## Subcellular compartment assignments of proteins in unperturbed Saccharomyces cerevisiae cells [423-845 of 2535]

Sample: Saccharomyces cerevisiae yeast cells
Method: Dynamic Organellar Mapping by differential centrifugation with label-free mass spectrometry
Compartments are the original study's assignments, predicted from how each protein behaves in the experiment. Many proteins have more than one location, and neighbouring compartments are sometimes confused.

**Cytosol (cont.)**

| Gene name | Accession | Note |
| --- | --- | --- |
| NAT1 | P12945 |  |
| NAT3 | Q06504 |  |
| NAT5 | Q08689 |  |
| NBA1 | Q08229 |  |
| NCE103 | P53615 |  |
| NCS2 | P53923 |  |
| NEW1 | Q08972 |  |
| NGL2 | Q03264 |  |
| NIP1 | P32497 |  |
| NIT3 | P49954 |  |
| NMA1 | Q06178 |  |
| NMD2 | P38798 |  |
| NMD3 | P38861 |  |
| NMD4 | Q12129 |  |
| NMD5 | P46970 |  |
| NMT1 | P14743 |  |
| NNR1 | P40165 |  |
| NNR2 | P36059 |  |
| NOB1 | Q08444 |  |
| NOT3 | P06102 |  |
| NOT5 | Q12514 |  |
| NPA3 | P47122 |  |
| NPY1 | P53164 | UniProt's location: peroxisome |
| NRK1 | P53915 |  |
| NRP1 | P32770 | UniProt's location: chromosome and nucleus |
| NSA2 | P40078 | UniProt's location: nucleus and nucleolus |
| NST1 | P53935 |  |
| NTH1 | P32356 |  |
| OLA1 | P38219 |  |
| OPY1 | P38271 |  |
| OTU2 | P38747 |  |
| OXP1 | P28273 |  |
| OYE2 | Q03558 |  |
| PAA1 | Q12447 |  |
| PAB1 | P04147 |  |
| PAC10 | P48363 |  |
| PAM1 | P37304 |  |
| PAN2 | P53010 |  |
| PAN3 | P36102 |  |
| PAN5 | P38787 |  |
| PAN6 | P40459 |  |
| PAR32 | Q12515 |  |
| PAT1 | P25644 |  |
| PBA1 | Q05778 |  |
| PBI2 | P0CT04 |  |
| PBP1 | P53297 |  |
| PBP2 | P38151 | UniProt's location: nucleus |
| PBP4 | Q07362 |  |
| PBS2 | P08018 |  |
| PBY1 | P38254 |  |
| PCM1 | P38628 |  |
| PDC1 | P06169 |  |
| PDR17 | P53844 |  |
| PEF1 | P53238 |  |
| PET112 | P33893 | UniProt's location: mitochondrion |
| PEX19 | Q07418 |  |
| PFD1 | P46988 |  |
| PFK1 | P16861 |  |
| PFK2 | P16862 |  |
| PFY1 | P07274 |  |
| PGI1 | P12709 |  |
| PGK1 | P00560 |  |
| PGM1 | P33401 |  |
| PGM2 | P37012 |  |
| PHO13 | P19881 |  |
| PIH1 | P38768 |  |
| PIK1 | P39104 | UniProt's location: nucleus and Golgi |
| PKC1 | P24583 |  |
| PLP2 | Q12017 |  |
| PMI40 | P29952 |  |
| PMU1 | P36069 |  |
| PNP1 | Q05788 |  |
| POP1 | P41812 |  |
| POP2 | P39008 |  |
| PPH22 | P23595 |  |
| PPT1 | P53043 | UniProt's location: nucleus |
| PPX1 | P38698 |  |
| PRD1 | P25375 |  |
| PRM15 | Q03262 |  |
| PRO1 | P32264 |  |
| PRO2 | P54885 |  |
| PRO3 | P32263 |  |
| PRR1 | P28708 |  |
| PRS1 | P32895 |  |
| PRS2 | P38620 |  |
| PRS3 | P38689 |  |
| PRS4 | P38063 |  |
| PRS5 | Q12265 |  |
| PRT1 | P06103 |  |
| PSA1 | P41940 |  |
| PSE1 | P32337 |  |
| PSP1 | P50896 |  |
| PSP2 | P50109 |  |
| PTC2 | P39966 |  |
| PTC3 | P34221 |  |
| PTC4 | P38089 |  |
| PTK2 | P47116 |  |
| PTP1 | P25044 |  |
| PUB1 | P32588 |  |
| PUF2 | Q12221 |  |
| PUF4 | P25339 |  |
| PUS4 | P48567 | UniProt's location: nucleus and mitochondrion |
| PYC1 | P11154 |  |
| PYC2 | P32327 |  |
| PYP1 | P53981 |  |
| QNS1 | P38795 |  |
| QRI1 | P43123 |  |
| RBA50 | Q04418 |  |
| RBG1 | P39729 |  |
| RBG2 | P53295 |  |
| RBL2 | P48606 |  |
| RBS1 | Q05672 |  |
| RCK2 | P38623 |  |
| RCN2 | Q12044 |  |
| RDI1 | Q12434 |  |
| REE1 | P40893 |  |
| REG1 | Q00816 | UniProt's location: nucleus |
| REH1 | Q06709 |  |
| REI1 | P38344 |  |
| RGA1 | P39083 |  |
| RGC1 | Q06108 |  |
| RGD3 | P38870 |  |
| RIA1 | P53893 |  |
| RIB3 | Q99258 |  |
| RIB4 | P50861 | UniProt's location: mitochondrion |
| RIB5 | P38145 |  |
| RIM20 | Q12033 |  |
| RIO2 | P40160 |  |
| RKI1 | Q12189 |  |
| RKR1 | Q04781 |  |
| RLI1 | Q03195 |  |
| RMT2 | Q03305 |  |
| RNA1 | P11745 |  |
| RNH1 | Q04740 |  |
| RNQ1 | P25367 |  |
| RNR2 | P09938 | UniProt's location: nucleus |
| ROD1 | Q02805 | UniProt's location: membrane |
| ROM2 | P51862 |  |
| ROY1 | Q04847 |  |
| RPE1 | P46969 |  |
| RPG1 | P38249 |  |
| RQC1 | Q05468 |  |
| RQC2 | Q12532 |  |
| RQT4 | P36119 |  |
| RSP5 | P39940 |  |
| RTG1 | P32607 | UniProt's location: nucleus |
| RTG2 | P32608 |  |
| RTS1 | P38903 |  |
| RTT10 | Q08924 |  |
| RTT101 | P47050 |  |
| SAC7 | P17121 |  |
| SAH1 | P39954 |  |
| SAM1 | P10659 |  |
| SAM2 | P19358 |  |
| SAM4 | Q08985 |  |
| SAP185 | P40856 |  |
| SBA1 | P28707 |  |
| SBE22 | P38814 |  |
| SBP1 | P10080 |  |
| SCD6 | P45978 |  |
| SCH9 | P11792 |  |
| SDO1 | Q07953 |  |
| SDS22 | P36047 | UniProt's location: nucleus |
| SDS23 | P53172 |  |
| SDS24 | P38314 |  |
| SEC1 | P30619 |  |
| SEC14 | P24280 |  |
| SER1 | P33330 |  |
| SER2 | P42941 |  |
| SER3 | P40054 |  |
| SER33 | P40510 |  |
| SES1 | P07284 |  |
| SET5 | P38890 |  |
| SFA1 | P32771 |  |
| SFH5 | P47008 |  |
| SGN1 | P40561 |  |
| SGT1 | Q08446 |  |
| SGT2 | Q12118 |  |
| SHB17 | P36136 |  |
| SHE2 | P36068 |  |
| SHM2 | P37291 |  |
| SIS2 | P36024 |  |
| SIT4 | P20604 |  |
| SKI2 | P35207 |  |
| SKI3 | P17883 |  |
| SKI7 | Q08491 |  |
| SKI8 | Q02793 |  |
| SKP1 | P52286 |  |
| SKY1 | Q03656 |  |
| SLF1 | Q12034 |  |
| SLH1 | P53327 |  |
| SMT3 | Q12306 |  |
| SMY2 | P32909 |  |
| SNF4 | P12904 |  |
| SOD1 | P00445 |  |
| SOL2 | P37262 |  |
| SOL3 | P38858 |  |
| SPE2 | P21182 |  |
| SPE3 | Q12074 |  |
| SRB2 | P34162 | UniProt's location: nucleus |
| SRO9 | P25567 |  |
| SSA2 | P10592 |  |
| SSA4 | P22202 |  |
| SSB1 | P11484 |  |
| SSB2 | P40150 |  |
| SSD1 | P24276 |  |
| SSE1 | P32589 |  |
| SST2 | P11972 |  |
| SSZ1 | P38788 |  |
| STE11 | P23561 |  |
| STE20 | Q03497 |  |
| STE4 | P18851 |  |
| STI1 | P15705 |  |
| STM1 | P39015 |  |
| SUA5 | P32579 |  |
| SUI1 | P32911 |  |
| SUI2 | P20459 |  |
| SUI3 | P09064 |  |
| SUP35 | P05453 |  |
| SUP45 | P12385 |  |
| SYH1 | Q02875 |  |
| TAE1 | P38340 |  |
| TAL1 | P15019 |  |
| TAO3 | P40468 |  |
| TCP1 | P12612 |  |
| TDA3 | P38758 |  |
| TDH2 | P00358 |  |
| TDH3 | P00359 |  |
| TEF1 | P02994 |  |
| TEF4 | P36008 |  |
| THG1 | P53215 |  |
| THI80 | P35202 |  |
| THR1 | P17423 |  |
| THR4 | P16120 |  |
| THS1 | P04801 |  |
| TIF1 | P10081 |  |
| TIF11 | P38912 |  |
| TIF3 | P34167 |  |
| TIF34 | P40217 |  |
| TIF35 | Q04067 |  |
| TIF4631 | P39935 |  |
| TIF4632 | P39936 |  |
| TIF5 | P38431 |  |
| TKL1 | P23254 |  |
| TMA10 | Q06177 |  |
| TMA108 | P40462 |  |
| TMA17 | Q12513 |  |
| TMA19 | P35691 |  |
| TMA20 | P89886 |  |
| TMA22 | P47089 |  |
| TMA46 | Q12000 |  |
| TMA64 | Q04600 |  |
| TMA7 | Q3E764 |  |
| TPI1 | P00942 |  |
| TPM2 | P40414 |  |
| TPS1 | Q00764 |  |
| TPS2 | P31688 |  |
| TPS3 | P38426 |  |
| TPT1 | Q12272 |  |
| TRL1 | P09880 |  |
| TRM11 | Q12463 |  |
| TRM112 | P53738 |  |
| TRM3 | Q07527 |  |
| TRM44 | Q02648 |  |
| TRM732 | Q03496 |  |
| TRP2 | P00899 |  |
| TRP3 | P00937 |  |
| TRP4 | P07285 |  |
| TRP5 | P00931 |  |
| TRR1 | P29509 |  |
| TRX1 | P22217 |  |
| TRX2 | P22803 |  |
| TSA1 | P34760 |  |
| TSR1 | Q07381 |  |
| TSR3 | Q12094 |  |
| TSR4 | P25040 |  |
| TUB1 | P09733 |  |
| TUB2 | P02557 |  |
| TUB3 | P09734 |  |
| TYR1 | P20049 |  |
| TYS1 | P36421 |  |
| UBA4 | P38820 |  |
| UBC4 | P15731 |  |
| UBP2 | Q01476 |  |
| UBP3 | Q01477 |  |
| UBX4 | P54730 |  |
| UFD2 | P54860 |  |
| UFD4 | P33202 |  |
| UGA1 | P17649 |  |
| UGP1 | P32861 |  |
| UPF3 | P48412 | UniProt's location: nucleus |
| URA1 | P28272 |  |
| URA2 | P07259 |  |
| URA3 | P03962 |  |
| URA4 | P20051 |  |
| URA5 | P13298 |  |
| URA6 | P15700 |  |
| URA7 | P28274 |  |
| URA8 | P38627 |  |
| URE2 | P23202 |  |
| UTR1 | P21373 |  |
| UTR4 | P32626 |  |
| VHS2 | P40463 |  |
| VID27 | P40157 |  |
| VIP1 | Q06685 |  |
| VMS1 | Q04311 |  |
| VPS29 | P38759 |  |
| VPS9 | P54787 |  |
| VTS1 | Q08831 |  |
| WHI3 | P34761 |  |
| WHI4 | Q07655 |  |
| WRS1 | Q12109 |  |
| WWM1 | P43582 |  |
| XRN1 | P22147 |  |
| YAR1 | P46683 |  |
| YBL036C | P38197 |  |
| YBL055C | P34220 |  |
| YBR085C-A | O43137 |  |
| YBR225W | P38321 |  |
| YBR242W | P38331 |  |
| YCK2 | P23292 | UniProt's location: cell membrane |
| YCP4 | P25349 |  |
| YCR090C | P25654 |  |
| YDL086W | Q07505 |  |
| YDL124W | Q07551 |  |
| YDR222W | Q04925 |  |
| YDR239C | Q03780 |  |
| YDR341C | Q05506 |  |
| YEF3 | P16521 |  |
| YEL1 | P34225 |  |
| YER134C | P40081 |  |
| YFR006W | P43590 | UniProt's location: membrane |
| YFR016C | P43597 |  |
| YGL039W | P53183 |  |
| YGL082W | P53155 |  |
| YGR054W | P53235 |  |
| YGR122W | P53272 |  |
| YGR210C | P42942 |  |
| YGR250C | P53316 |  |
| YHR020W | P38708 |  |
| YIL108W | P40483 |  |
| YIL161W | P40449 |  |
| YIR035C | P40579 |  |
| YJL055W | P47044 |  |
| YJL068C | P40363 |  |
| YKE2 | P52553 | UniProt's location: nucleus |
| YKL023W | P36103 |  |
| YKL069W | P36088 |  |
| YKL075C | P36083 |  |
| YKR018C | P36114 |  |
| YLL032C | Q07834 |  |
| YLR179C | Q06252 |  |
| YLR225C | Q05948 |  |
| YLR257W | Q06146 |  |
| YLR287C | Q05881 |  |
| YML131W | Q03102 | UniProt's location: membrane |
| YMR027W | Q04371 |  |
| YMR074C | Q04773 |  |
| YMR099C | Q03161 |  |
| YMR178W | Q03219 |  |
| YMR226C | Q05016 |  |
| YMR315W | Q04869 |  |
| YNK1 | P36010 |  |
| YNL040W | P53960 |  |
| YNL108C | P53929 |  |
| YNL134C | P53912 |  |
| YNL247W | P53852 |  |
| YOL057W | Q08225 |  |
| YOL098C | Q12496 |  |
| YOR283W | Q12040 |  |
| YOR296W | Q08748 |  |
| YOR385W | Q08909 |  |
| YPK1 | P12688 |  |
| YPK2 | P18961 |  |
| YPK3 | P38070 |  |
| YPL225W | Q08971 |  |
| YPL245W | Q12179 |  |
| YPR1 | Q12458 |  |
| YPR147C | Q06522 | UniProt's location: lipid droplet and membrane |
| YPR148C | Q06523 |  |
| YPR172W | Q06608 |  |
| YPT10 | P38146 | UniProt's location: cell membrane and vesicle |
| YPT52 | P36018 | UniProt's location: cell membrane and endoplasmic reticulum |
| YPT6 | Q99260 | UniProt's location: cell membrane |
| YPT7 | P32939 | UniProt's location: late endosome and vacuole |
| YTA6 | P40328 |  |
| YVH1 | Q02256 |  |
| ZPR1 | P53303 |  |
| ZTA1 | P38230 |  |
| ZUO1 | P32527 |  |
| ZWF1 | P11412 |  |

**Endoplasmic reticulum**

| Gene | Accession | Note |
| --- | --- | --- |
| AIM14 | P53109 |  |
| ALE1 | Q08548 |  |
| ALG1 | P16661 |  |
| ALG11 | P53954 |  |
| ALG12 | P53730 |  |
| ALG13 | P53178 |  |
| ALG2 | P43636 |  |
| ALG5 | P40350 |  |
| ALG9 | P53868 |  |
| ARE1 | P25628 |  |
| ARE2 | P53629 |  |
| BFR1 | P38934 |  |
| BOS1 | P25385 |  |
| BRL1 | P38770 | UniProt's location: nucleus |
| BST1 | P43571 |  |
| CAB5 | Q03941 |  |
| CBR1 | P38626 | UniProt's location: mitochondrion |
| CDC1 | P40986 |  |
| CDS1 | P38221 |  |
| CHO1 | P08456 |  |
| CHO2 | P05374 |  |
| CNE1 | P27825 |  |
| CPR5 | P35176 |  |
| CSG2 | P35206 |  |
| CUE1 | P38428 |  |
| CUE4 | Q04201 |  |
| CWH41 | P53008 |  |
| CWH43 | P25618 |  |
| CYB5 | P40312 |  |
| DAP1 | Q12091 |  |
| DGK1 | Q12382 |  |
| DJP1 | P40564 | UniProt's location: cytoplasm |